## PC 38:7

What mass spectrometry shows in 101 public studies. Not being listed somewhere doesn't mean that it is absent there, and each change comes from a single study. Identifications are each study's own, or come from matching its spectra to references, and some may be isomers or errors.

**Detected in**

  blood plasma (Homo sapiens): 15 studies
  liver (Mus musculus): 12 studies
  blood plasma (Mus musculus): 8 studies
  blood serum (Homo sapiens): 5 studies
  blood plasma (Rattus norvegicus): 5 studies
  heart (Mus musculus): 4 studies
  kidney (Mus musculus): 3 studies
  skeletal muscle (Mus musculus): 3 studies
  retina (Mus musculus): 3 studies
  sciatic nerve (Mus musculus): 3 studies
  blood serum (Mus musculus): 3 studies
  Huh-7 Lok cells (Homo sapiens): 2 studies
  ear skin (Mus musculus): 2 studies
  lung airways (Mus musculus): 2 studies
  lung (Mus musculus): 2 studies
  eggs (Aedes albopictus): 1 study
  follicular fluid (Bos taurus): 1 study
  duodenum (Canis lupus familiaris): 1 study
  ileum (Canis lupus familiaris): 1 study
  blood plasma (Canis lupus familiaris): 1 study
  skeletal muscle (Danio rerio): 1 study
  HEK293 cells (Homo sapiens): 1 study
  MDA-MB-468 cells (Homo sapiens): 1 study
  SKOV3IP1 cells (Homo sapiens): 1 study
  white adipose tissue (Homo sapiens): 1 study
  Huh7 cells (Homo sapiens): 1 study
  pancreatic cyst fluid (Homo sapiens): 1 study
  skeletal muscle (Homo sapiens): 1 study
  muscle (Homo sapiens): 1 study
  K562 cells (Homo sapiens): 1 study
  iPSC-derived cardiomyocytes (Homo sapiens): 1 study
  BT-549 cells (Homo sapiens): 1 study
  jejunum lumen (Homo sapiens): 1 study
  liver (Homo sapiens): 1 study
  prostate (Homo sapiens): 1 study
  22Rv1 cells (Homo sapiens): 1 study
  hepatocytes (Homo sapiens): 1 study
  umbilical cord blood plasma (Homo sapiens): 1 study
  cord blood plasma (Homo sapiens): 1 study
  brain organoids (Homo sapiens): 1 study
  HepG2 cells (Homo sapiens): 1 study
  prostate cell lines (Homo sapiens): 1 study
  A375 cells (Homo sapiens): 1 study
  hippocampus (Homo sapiens): 1 study
  HCT116 spheroids (Homo sapiens): 1 study
  HT-29 spheroids (Homo sapiens): 1 study
  U2OS cells (Homo sapiens): 1 study
  MIA PaCa-2 cells (Homo sapiens): 1 study
  blood (Homo sapiens): 1 study
  HT-1080 cells (Homo sapiens): 1 study
  A549 cells (Homo sapiens): 1 study
  juvenile whole animal (Metacarcinus magister): 1 study
  whole animal (Metacarcinus magister): 1 study
  adrenal gland (Mus musculus): 1 study
  brown adipose tissue (Mus musculus): 1 study
  eye (Mus musculus): 1 study
  small intestine (Mus musculus): 1 study
  testis (Mus musculus): 1 study
  white adipose tissue (Mus musculus): 1 study
  proximal small intestine (Mus musculus): 1 study
  distal small intestine (Mus musculus): 1 study
  gastric antrum (Mus musculus): 1 study
  gastric corpus (Mus musculus): 1 study
  dorsal root ganglion (Mus musculus): 1 study
  macrophages (Mus musculus): 1 study
  epididymal adipose tissue (Mus musculus): 1 study
  cerebral cortex (Mus musculus): 1 study
  CH12 cells (Mus musculus): 1 study
  C2C12 cells (Mus musculus): 1 study
  blood serum (Mus musculus with Toxoplasma gondii): 1 study
  lung (Mus musculus with Mycobacterium tuberculosis): 1 study
  heart ventricle (Mus musculus): 1 study
  pancreatic cancer cells (Mus musculus): 1 study
  supraspinatus muscle (Rattus norvegicus): 1 study
  distal colon (Rattus norvegicus): 1 study
  colon (Rattus norvegicus): 1 study
  intestinal neoplasm (Rattus norvegicus): 1 study
  blood serum (Rattus norvegicus): 1 study
  hippocampus (Rattus norvegicus): 1 study
  gastrocnemius muscle (Rattus norvegicus): 1 study
  heart (Rattus norvegicus): 1 study
  kidney (Rattus norvegicus): 1 study
  lung (Rattus norvegicus): 1 study
  liver (Rattus norvegicus): 1 study
  cultured cells (Trypanosoma brucei brucei): 1 study

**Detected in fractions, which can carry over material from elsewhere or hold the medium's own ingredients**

  skeletal muscle, mitochondria (Homo sapiens): 1 study
  gastric antrum, isolated glands (Mus musculus): 1 study
  gastric corpus, isolated glands (Mus musculus): 1 study
  skeletal muscle, mitochondria (Mus musculus): 1 study
  kidney cortex, mitochondria (Rattus norvegicus): 1 study

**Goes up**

  blood plasma of male C57BL/6 mice | high-fat diet vs control diet, at 24 weeks | 2.5× (n=8)
  serum of 250-day-old female mice | high fat diet vs control diet, in Chchd10 S55L mutant mice | 2.5× (n=6)
  human iPSC-derived brain organoids | PTEN, TP53, CDKN2A and CDKN2B knockout vs wild type, both 1 month old | 1.5× (n=5)
  human iPSC-derived brain organoids | PTEN, TP53, CDKN2A and CDKN2B knockout vs wild type, both 4 months old | 1.8× (n=5)
  brown adipose tissue of 8-10 week old male C57BL/6J mice | Fads2 knockout vs wild type | 2.2× (n=3)
  human BT-549 breast cancer cells | eleostearic acid (25 µM, 8 h) vs vehicle, both with non-targeting siRNA | 2.3× (n=3)
  human BT-549 breast cancer cells | eleostearic acid (25 µM, 8 h) vs vehicle, both with ACSL1 siRNA | 3.2× (n=3)
  C2C12 myoblast cells cultured in high-glucose DMEM with 10% fetal calf serum, bulk lipid extracts | DHA vs vehicle control | 9.1× (n=3)
  C2C12 myoblast cells cultured in high-glucose DMEM with 10% fetal calf serum, pools of 50 FACS-sorted cells | DHA vs vehicle control | 9.2× (n=3)
  colon of rats | fish oil vs control | 4.5× (n=3)
  colon of rats | fish oil vs no fish oil, both with AOM | 3.9× (n=3)
  distal colon of rats | fish oil vs no fish oil, without tumor | 2.3× (n=3)
  distal colon of rats | fish oil vs no fish oil, with tumor | 2.3× (n=3)
  human HepG2 cells cultured in high-glucose DMEM with 10% fetal calf serum, bulk lipid extracts | DHA vs vehicle control | 4.8× (n=3)
  kidney of 8-10 week old male C57BL/6J mice | Fads2 knockout vs wild type | 1.8× (n=3)
  liver of female fetuses of C57BL/6JRj mice at gestation day 17 | maternal LPS (12 h) vs vehicle | 1.6× (n=8)
  lung of adult female BALB/c mice | 12 weeks after Mycobacterium tuberculosis infection vs uninfected | 1.7× (n=5)
  mouse pancreatic ductal adenocarcinoma mPDAC1 cells cultured in RPMI | alpha-eleostearic acid (50 uM, 24 h) vs vehicle, in RPMI | 35× (n=3)
  mouse pancreatic ductal adenocarcinoma mPDAC1 cells cultured in tumor interstitial fluid medium (TIFM) | alpha-eleostearic acid (50 uM, 24 h) vs vehicle, in TIFM | quantified only in TIFM a-ESA (n=3)
  mouse mPDAC1 pancreatic cancer cells cultured in TIFM (tumor interstitial fluid medium) | tung oil-BSA vs fatty acid-free BSA, cells in TIFM | quantified only in TIFM tung oil (n=3)
  sciatic nerve of mice | db/db diabetic vs db/m control | 1.9× (n=10)
  femoral muscle of male C57BL/6J mice | aged (112 weeks) vs young (8 weeks) | 1.6× (n=5)

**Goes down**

  atria of approximately 20-week-old female FVB/N mice | dnPI3K transgene (homozygous) vs non-transgenic, females | 2× (n=10)
  atria of approximately 20-week-old female FVB/N mice | dnPI3K transgene (heterozygous) vs non-transgenic, females | 1.7× (n=10)
  atria of approximately 20-week-old male FVB/N mice | dnPI3K transgene (homozygous) vs non-transgenic, males | 1.8× (n=7)
  atria of approximately 20-week-old male FVB/N mice | dnPI3K transgene (heterozygous) vs non-transgenic, males | 1.5× (n=10)
  blood plasma of male C57BL/6 mice | diet reversal to 10% fat vs continued high-fat diet, at 24 weeks | 2.2× (n=8)
  blood plasma of male C57BL/6 mice | diet reversal to 10% fat vs continued high-fat diet, both with streptozotocin, at 24 weeks | 2.1× (n=9)
  blood plasma of rats fed a high-fat diet | after meal vs before meal, high-fat diet | 1.8× (n=10)
  blood plasma of rats fed a high-fat diet vs blood plasma of rats fed a low-fat control diet | high-fat diet vs low-fat control diet, before meal | 7.3× (n=10)
  blood plasma of rats fed a high-fat diet vs blood plasma of rats fed a low-fat control diet | high-fat diet vs low-fat control diet, after meal | 8.3× (n=10)
  blood plasma of 26-week-old female mice | alkylglycerol diet vs standard chow, in non-transgenic mice | 2× (n=11)
  blood plasma of adult male FVB/NJ mice | streptozotocin-induced diabetes (16 weeks) vs non-diabetic vehicle | 1.9× (n=6)
  serum of adult male C57BL/6 mice | high-fat diet vs chow diet, both with plain water | 2.2× (n=11)
  left ventricle heart tissue of mice | infarct region 7 days after ischemia/reperfusion vs sham control | 1.9× (n=6)
  heart of 75-day-old mice | high fat diet vs control diet, in CHCHD10 S55L heterozygous mice | 1.8× (n=8)
  heart of 75-day-old mice | high fat diet vs control diet, in wild-type mice | 3.4× (n=8)
  heart of 75-day-old mice | CHCHD10 S55L mutant vs wild type, both on control diet | 4× (n=8)
  ventricles of 26-week-old female mice | dilated cardiomyopathy vs non-transgenic, both on standard chow | 1.7× (n=8)
  ventricles of 26-week-old male mice | dilated cardiomyopathy vs non-transgenic, both on standard chow | 2× (n=7)
  human U2OS osteosarcoma cells expressing Dmr-PERK | dimerizer (24 h) vs untreated | 1.6× (n=3)
  ventricles of approximately 20-week-old female FVB/N mice | dnPI3K transgene (homozygous) vs non-transgenic, females | 1.6× (n=11)